Atrx – Transcriptional regulator ATRX in Rattus norvegicus [A0A0G2JXZ3]

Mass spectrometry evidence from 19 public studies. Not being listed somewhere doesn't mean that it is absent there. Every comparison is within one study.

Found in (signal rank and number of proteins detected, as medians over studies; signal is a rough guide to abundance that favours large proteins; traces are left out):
- cortical neurons: no. 1500 of 4700 (1 study)
- R28 cells: no. 1400 of 4200 (1 study)
- INS-1 cells: no. 1600 of 5000 (1 study)
- cardiomyocytes: no. 1800 of 5500 (1 study)
- neurointermediate lobe of pituitary: no. 2900 of 7400 (2 studies, 2300 to 3400)
- thymus: no. 2100 of 3800 (1 study)
- atrial cardiomyocytes: no. 2300 of 4400 (1 study)
- heart: no. 2600 of 5500 (2 studies, 2300 to 2900)
- INS-1 832/13 cells: no. 2100 of 3200 (1 study)
- prostate: no. 2400 of 3900 (1 study)
- cultured neuronal cells: no. 3100 of 6300 (1 study)
- cerebellum molecular layer: no. 2900 of 5100 (1 study)
- bone marrow mesenchymal stromal cells: no. 3500 of 7300 (1 study)
- trigeminal ganglion: no. 2900 of 4800 (1 study)
- astrocytes: no. 2600 of 3700 (1 study)
- INS-1E cells: no. 5300 of 10000 (1 study)

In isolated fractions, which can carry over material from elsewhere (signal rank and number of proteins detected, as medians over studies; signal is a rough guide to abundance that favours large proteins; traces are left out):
- INS-1E cells, nucleus: no. 1500 of 9300 (1 study)

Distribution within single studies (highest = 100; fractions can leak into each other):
- fractions of INS-1E cells: nucleus 100, membranes 18, whole 11, cytoplasm 3

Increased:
- membrane-enriched fraction of rat L6 myoblast cell line differentiated into myotubes; 3 days of differentiation vs undifferentiated myoblasts: 1.4× (n=3)
- membrane-enriched fraction of rat L6 myoblast cell line differentiated into myotubes; 7-day myotubes vs undifferentiated myoblasts: 1.5× (n=3)

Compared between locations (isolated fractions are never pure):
- Rattus norvegicus INS-1E cells; cytoplasm vs total lysate: 5.1× lower (n=3)
- Rattus norvegicus INS-1E cells; nucleus vs total lysate: 8.6× higher (n=3)